## ZMO1401 (Exodeoxyribonuclease III Xth) in Zymomonas mobilis

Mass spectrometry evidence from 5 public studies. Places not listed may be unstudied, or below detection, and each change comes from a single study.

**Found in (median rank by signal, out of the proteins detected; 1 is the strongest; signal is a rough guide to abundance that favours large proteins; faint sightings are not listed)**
cultured cells	#910 of 1500 (5 studies, 760 to 990)

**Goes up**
cellobiose-adapted growth vs glucose growth, in cell pellets of Zymomonas mobilis ZM4 expressing Caulobacter crescentus glycosyl hydrolase GH3: 3.2x (n=3)
sucrose-adapted growth vs glucose growth, in cell pellets of Zymomonas mobilis ZM4 expressing Caulobacter crescentus glycosyl hydrolase GH3: 1.6x (n=3)
cellobiose-adapted growth vs glucose growth, in extracellular fraction (culture supernatant) of Zymomonas mobilis ZM4 expressing Caulobacter crescentus glycosyl hydrolase GH3: 2.4x (n=3)
sucrose-adapted growth vs glucose growth, in extracellular fraction (culture supernatant) of Zymomonas mobilis ZM4 expressing Caulobacter crescentus glycosyl hydrolase GH3: 2.2x (n=3)
aerobic vs anaerobic growth, rich medium, growth phase, in Zymomonas mobilis ZM4 cells grown in rich medium with glucose: 2.3x (n=3)
aerobic vs anaerobic growth, rich medium, stationary phase, in Zymomonas mobilis ZM4 cells grown in rich medium with glucose: 3x (n=3)

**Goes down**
50% hydrolysate vs minimal medium, in Zymomonas mobilis ZM4 cultures grown anaerobically: 1.7x (n=3)